## SUS4 (Sucrose synthase 4), Arabidopsis thaliana

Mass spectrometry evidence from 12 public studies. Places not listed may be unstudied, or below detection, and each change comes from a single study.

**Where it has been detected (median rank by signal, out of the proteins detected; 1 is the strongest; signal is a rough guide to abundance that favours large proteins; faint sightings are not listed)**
- cultured cells: no. 170 of 3500 (3 studies, 140 to 1100)
- root: no. 740 of 5700 (4 studies, 41 to 3100)
- cell suspension culture: no. 700 of 4800 (1 study)

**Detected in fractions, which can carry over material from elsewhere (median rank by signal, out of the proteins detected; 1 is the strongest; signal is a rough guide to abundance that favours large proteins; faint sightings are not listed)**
- cell suspension culture, soluble fraction: no. 680 of 6000 (1 study)

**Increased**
- 150 mM NaCl for 2 days vs untreated, in Col-0 — seedlings of Arabidopsis thaliana Col-0 — 1.6x (n=3)
- carbon starvation vs control with carbon — Arabidopsis thaliana Col-0 plants — 2x (n=4)
- nitrogen starvation vs control with nitrogen — Arabidopsis thaliana Col-0 plants — 2.3x (n=4)
- carbon starvation vs control with carbon, in atg5 knockout — Arabidopsis thaliana plants — 2.1x (n=4)
- nitrogen starvation vs control with nitrogen, in atg5 knockout — Arabidopsis thaliana plants — 3.6x (n=4); this study has 4 more such comparisons

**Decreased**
- phosphate vs phosphate-starved — Arabidopsis thaliana suspension cell cultures — 2.3x (n=4)

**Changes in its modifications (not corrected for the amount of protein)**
- K324 ubiquitination (K-ε-GG) (Q9LXL5): dexamethasone (10 µM, 6 h, VND7 induction) vs mock, in VND7-VP16-GR line — 10-day-old Arabidopsis thaliana seedlings — quantified only in VND7 DEX (n=4)